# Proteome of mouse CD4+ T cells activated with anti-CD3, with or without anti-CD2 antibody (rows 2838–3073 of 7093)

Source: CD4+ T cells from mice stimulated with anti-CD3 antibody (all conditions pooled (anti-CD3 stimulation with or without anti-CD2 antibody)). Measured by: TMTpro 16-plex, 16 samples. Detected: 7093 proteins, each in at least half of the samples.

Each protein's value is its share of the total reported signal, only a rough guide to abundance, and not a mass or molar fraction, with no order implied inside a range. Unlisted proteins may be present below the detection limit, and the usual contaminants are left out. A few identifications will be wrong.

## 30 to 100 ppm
  Angio-associated migratory cell protein (Aamp)
  Activator of basal transcription 1 (Abt1)
  Aftiphilin (Aftph)
  Protein argonaute-1 (Ago1)
  Aminoacyl tRNA synthase complex-interacting multifunctional protein 2 (Aimp2)
  Aldo-keto reductase family 1 member C13 (Akr1c13)
  Alpha-aminoadipic semialdehyde dehydrogenase (Aldh7a1)
  RNA demethylase ALKBH5 (Alkbh5)
  Anaphase-promoting complex subunit 7 (Anapc7)
  Ankyrin repeat domain-containing protein 17 (Ankrd17)
  Acidic leucine-rich nuclear phosphoprotein 32 family member B (Anp32b)
  ADP-ribosylation factor GTPase-activating protein 1 (Arfgap1)
  Rho GTPase activating protein 9 (Arhgap9)
  Activating transcription factor 7-interacting protein 1 (Atf7ip)
  Ubiquitin-like-conjugating enzyme ATG3 (Atg3)
  ATP synthase F(1) complex subunit epsilon, mitochondrial (Atp5f1e)
  ATP synthase F(0) complex subunit e, mitochondrial (Atp5me)
  Phospholipid-transporting ATPase IA (Atp8a1)
  Ataxin-2 (Atxn2)
  B-cell receptor-associated protein 29 (Bcap29)
  Tyrosine-protein kinase BTK (Btk)
  C2 domain-containing protein 5 (C2cd5)
  Core-binding factor subunit beta (Cbfb)
  Cyclin-dependent kinase 12 (Cdk12)
  Cyclin-dependent kinase 17 (Cdk17)
  Cilia- and flagella-associated protein 20 (Cfap20)
  Craniofacial development protein 1 (Cfdp1)
  Chitinase-like protein 3 (Chil3/Chil4)
  Charged multivesicular body protein 2a (Chmp2a)
  Charged multivesicular body protein 3 (Chmp3)
  Protein CIP2A (Cip2a)
  CDGSH iron-sulfur domain-containing protein 1 (Cisd1)
  Calponin-3 (Cnn3)
  CCR4-NOT transcription complex subunit 8 (Cnot8)
  Conserved oligomeric Golgi complex subunit 7 (Cog7)
  COMM domain-containing protein 8 (Commd8)
  Catechol O-methyltransferase (Comt)
  Cyclic AMP-responsive element-binding protein 1 (Creb1)
  Casein kinase I isoform gamma-3 (Csnk1g3/Csnk1g2/Csnk1g1)
  Cystatin-B (Cstb)
  Spliceosome-associated protein CWC27 homolog (Cwc27)
  NADH-cytochrome b5 reductase 1 (Cyb5r1)
  Cytohesin-4 (Cyth4)
  DENN domain-containing protein 2D (Dennd2d)
  DENN domain-containing protein 4B (Dennd4b)
  DNA fragmentation factor subunit beta (Dffb)
  Delta(24)-sterol reductase (Dhcr24)
  DnaJ homolog subfamily C member 15 (Dnajc15)
  Dynein light chain 2, cytoplasmic (Dynll2)
  Protein EFR3 homolog A (Efr3a)
  Translation initiation factor eIF2B subunit beta (Eif2b2)
  Eukaryotic translation initiation factor 2D (Eif2d)
  ETS-related transcription factor Elf-1 (Elf1)
  Elongator complex protein 3 (Elp3)
  ER membrane protein complex subunit 2 (Emc2)
  Emerin (Emd)
  Endonuclease G, mitochondrial (Endog)
  Alpha-endosulfine (Ensa)
  Endoplasmic reticulum metallopeptidase 1 (Ermp1)
  Persulfide dioxygenase ETHE1, mitochondrial (Ethe1)
  Ethanolamine kinase 1 (Etnk1)
  Protein C-ets-1 (Ets1)
  Coagulation factor XIII A chain (F13a1)
  Protein FAM114A2 (Fam114a2)
  F-box/WD repeat-containing protein 11 (Fbxw11)
  Ferrochelatase, mitochondrial (Fech)
  FGFR1 oncogene partner 2 homolog (Fgfr1op2)
  Peptidyl-prolyl cis-trans isomerase FKBP2 (Fkbp2)
  Friend leukemia integration 1 transcription factor (Fli1)
  RNA-binding protein FXR2 (Fxr2)
  UAP56-interacting factor (Fyttd1)
  Gamma-aminobutyric acid receptor-associated protein-like 2 (Gabarapl2)
  GDP-L-fucose synthase (Gfus)
  GTPase IMAP family member 3 (Gimap3)
  Glycerol kinase (Gk)
  Glia maturation factor gamma (Gmfg)
  Glucosamine-6-phosphate deaminase 2 (Gnpda2)
  Gephyrin (Gphn)
  Glutathione S-transferase theta-2 (Gstt2)
  Transcription initiation factor IIB (Gtf2b)
  General transcription factor 3C polypeptide 5 (Gtf3c5)
  Hepatocyte growth factor-regulated tyrosine kinase substrate (Hgs)
  Non-histone chromosomal protein HMG-14 (Hmgn1)
  Heterogeneous nuclear ribonucleoprotein H3 (Hnrnph3)
  Hsp70-binding protein 1 (Hspbp1)
  Putative hydroxypyruvate isomerase (Hyi)
  Isoamyl acetate-hydrolyzing esterase 1 homolog (Iah1)
  Isocitrate dehydrogenase [NAD] subunit gamma 1, mitochondrial (Idh3g)
  Interferon-activable protein 211 (Ifi211/Ifi205a)
  Interferon-induced helicase C domain-containing protein 1 (Ifih1)
  Immunoglobulin-binding protein 1 (Igbp1)
  Inosine-5'-monophosphate dehydrogenase 1 (Impdh1)
  Inner centromere protein (Incenp)
  Integrator complex subunit 12 (Ints12)
  Inositol-3-phosphate synthase 1 (Isyna1)
  Tyrosine-protein kinase JAK3 (Jak3)
  Jupiter microtubule associated homolog 1 (Jpt1)
  Lysine-specific demethylase 5A (Kdm5a)
  Kinesin-like protein KIF21B (Kif21b)
  LEM domain-containing protein 2 (Lemd2)
  RNA polymerase-associated protein LEO1 (Leo1)
  LIM domain-containing protein 1 (Limd1)
  Lon protease homolog 2, peroxisomal (Lonp2)
  Protein LTV1 homolog (Ltv1)
  Lysozyme C-2 (Lyz2)
  Protein LZIC (Lzic)
  Mannosyl-oligosaccharide 1,2-alpha-mannosidase IA (Man1a1)
  Dual specificity mitogen-activated protein kinase kinase 6 (Map2k6)
  Mitogen-activated protein kinase 3 (Mapk3)
  Induced myeloid leukemia cell differentiation protein Mcl-1 homolog (Mcl1)
  Enoyl-[acyl-carrier-protein] reductase, mitochondrial (Mecr)
  Mitotic deacetylase associated SANT domain protein (Mideas)
  CDK-activating kinase assembly factor MAT1 (Mnat1)
  MOB-like protein phocein (Mob4)
  Adenylyltransferase and sulfurtransferase MOCS3 (Mocs3)
  M-phase phosphoprotein 6 (Mphosph6)
  Large ribosomal subunit protein uL1m (Mrpl1)
  Large ribosomal subunit protein uL22m (Mrpl22)
  Large ribosomal subunit protein uL24m (Mrpl24)
  Large ribosomal subunit protein mL38 (Mrpl38)
  Large ribosomal subunit protein mL41 (Mrpl41)
  Large ribosomal subunit protein mL44 (Mrpl44)
  Large ribosomal subunit protein uL29m (Mrpl47)
  Protein misato homolog 1 (Msto1)
  Myeloid differentiation primary response protein MyD88 (Myd88)
  Unconventional myosin-Va (Myo5a)
  Marginal zone B- and B1-cell-specific protein (Mzb1)
  N-alpha-acetyltransferase 16, NatA auxiliary subunit (Naa16)
  N-alpha-acetyltransferase 40 (Naa40)
  Nucleus accumbens-associated protein 1 (Nacc1)
  Gamma-soluble NSF attachment protein (Napg)
  BOS complex subunit NCLN (Ncln)
  Nicastrin (Ncstn)
  NADH dehydrogenase [ubiquinone] 1 beta subcomplex subunit 11, mitochondrial (Ndufb11)
  NADH dehydrogenase [ubiquinone] 1 beta subcomplex subunit 4 (Ndufb4)
  NADH dehydrogenase [ubiquinone] iron-sulfur protein 7, mitochondrial (Ndufs7)
  Negative elongation factor E (Nelfe)
  NFU1 iron-sulfur cluster scaffold homolog, mitochondrial (Nfu1)
  Nuclear transcription factor Y subunit gamma (Nfyc)
  Deaminated glutathione amidase (Nit1)
  Nuclear receptor-binding protein (Nrbp1)
  Non-structural maintenance of chromosomes element 3 homolog (Nsmce3)
  28S rRNA (cytosine-C(5))-methyltransferase (Nsun5)
  Tudor-interacting repair regulator protein (Nudt16l1)
  ADP-ribose glycohydrolase OARD1 (Oard1)
  OCIA domain-containing protein 1 (Ociad1)
  Origin recognition complex subunit 2 (Orc2)
  Oxysterol-binding protein-related protein 9 (Osbpl9)
  Bifunctional 3'-phosphoadenosine 5'-phosphosulfate synthase 1 (Papss1)
  Protein PAT1 homolog 1 (Patl1)
  Protein pelota homolog (Pelo)
  Peroxisomal biogenesis factor 19 (Pex19)
  Phosphorylated adapter RNA export protein (Phax)
  PHD finger protein 23 (Phf23)
  Membrane-associated phosphatidylinositol transfer protein 1 (Pitpnm1)
  1-phosphatidylinositol 4,5-bisphosphate phosphodiesterase beta-2 (Plcb2)
  Plasminogen receptor (KT) (Plgrkt)
  Phosphomevalonate kinase (Pmvk)
  DNA polymerase beta (Polb)
  DNA-directed RNA polymerase (Polr3a)
  Serum paraoxonase/arylesterase 2 (Pon2)
  Periostin (Postn)
  Protein phosphatase methylesterase 1 (Ppme1)
  Protein phosphatase inhibitor 2 (Ppp1r2)
  Serine/threonine-protein phosphatase 2B catalytic subunit beta isoform (Ppp3cb)
  Serine/threonine-protein phosphatase 6 regulatory subunit 1 (Ppp6r1)
  Proteasome assembly chaperone 2 (Psmg2)
  Proline-serine-threonine phosphatase-interacting protein 1 (Pstpip1)
  Pumilio homolog 2 (Pum2)
  UPF0729 protein C18orf32 homolog (Q91WE4)
  Ras-related protein Rab-22A (Rab22a)
  Ras-related protein Rab-24 (Rab24)
  Ras-related protein Rab-5A (Rab5a)
  Rab GTPase-activating protein 1-like (Rabgap1l)
  Retinoblastoma-like protein 2 (Rbl2)
  RNA-binding motif, single-stranded-interacting protein 1 (Rbms1)
  Serine/threonine-protein kinase RIO3 (Riok3)
  E3 ubiquitin-protein ligase RMND5A (Rmnd5a)
  Protein XRP2 (Rp2)
  Replication protein A 14 kDa subunit (Rpa3)
  Large ribosomal subunit protein P1 (Rplp1)
  Protein S100-A10 (S100a10)
  Protein S100-A6 (S100a6)
  Protein transport protein Sec61 subunit beta (Sec61b)
  Histone-lysine N-methyltransferase SETD1A (Setd1a)
  Serine/threonine-protein kinase SIK3 (Sik3)
  Long-chain fatty acid transport protein 4 (Slc27a4)
  Mothers against decapentaplegic homolog 2 (Smad2)
  U2 small nuclear ribonucleoprotein B'' (Snrpb2)
  Small nuclear ribonucleoprotein Sm D1 (Snrpd1)
  Small nuclear ribonucleoprotein G (Snrpg)
  Sorting nexin-20 (Snx20)
  Serine/arginine-rich splicing factor 9 (Srsf9)
  Translocon-associated protein subunit alpha (Ssr1)
  Syntaxin-11 (Stx11)
  Histone-lysine N-methyltransferase SUV39H1 (Suv39h1)
  Nesprin-2 (Syne2)
  Synaptojanin-2-binding protein (Synj2bp)
  Transcription initiation factor TFIID subunit 5 (Taf5)
  Phosphatidate cytidylyltransferase, mitochondrial (Tamm41)
  TATA-box-binding protein (Tbp)
  V-type proton ATPase subunit a (Tcirg1)
  Telomeric repeat-binding factor 2-interacting protein 1 (Terf2ip)
  Trimethylguanosine synthase (Tgs1)
  THO complex subunit 7 homolog (Thoc7)
  Mitochondrial import inner membrane translocase subunit TIM50 (Timm50)
  Mitochondrial import inner membrane translocase subunit Tim8 A (Timm8a1)
  TIP41-like protein (Tiprl)
  Voltage-gated monoatomic cation channel TMEM109 (Tmem109)
  Thioredoxin-related transmembrane protein 4 (Tmx4)
  182 kDa tankyrase-1-binding protein (Tnks1bp1)
  DNA topoisomerase 3-beta-1 (Top3b)
  Tropomyosin 1, alpha (Tpm1)
  Trafficking protein particle complex subunit 13 (Trappc13)
  Trafficking protein particle complex subunit 4 (Trappc4)
  E3 ubiquitin-protein ligase TRIM21 (Trim21)
  E3 ubiquitin-protein ligase TRIM34A (Trim34a)
  tRNA (guanine(10)-N(2))-methyltransferase TRMT11 (Trmt11)
  Thioredoxin domain-containing protein 17 (Txndc17)
  Ubiquitin-like modifier-activating enzyme 5 (Uba5)
  Ubiquitin-conjugating enzyme E2 Z (Ube2z)
  Ubiquitin conjugation factor E4 A (Ube4a)
  UBX domain-containing protein 1 (Ubxn1)
  Uroporphyrinogen decarboxylase (Urod)
  Ubiquitin carboxyl-terminal hydrolase 10 (Usp10)
  Ubiquitin carboxyl-terminal hydrolase 48 (Usp48)
  Vacuolar protein sorting-associated protein 11 homolog (Vps11)
  Vacuolar protein sorting-associated protein 33A (Vps33a)
  Vam6/Vps39-like protein (Vps39)
  Vacuolar protein sorting-associated protein 52 homolog (Vps52)
  WASH complex subunit 4 (Washc4)
  WW domain-binding protein 2 (Wbp2)
  tRNA (34-2'-O)-methyltransferase regulator WDR6 (Wdr6)
  Palmitoyltransferase ZDHHC20 (Zdhhc20)
  Zinc finger CCCH-type with G patch domain-containing protein (Zgpat)
  NFX1-type zinc finger-containing protein 1 (Znfx1)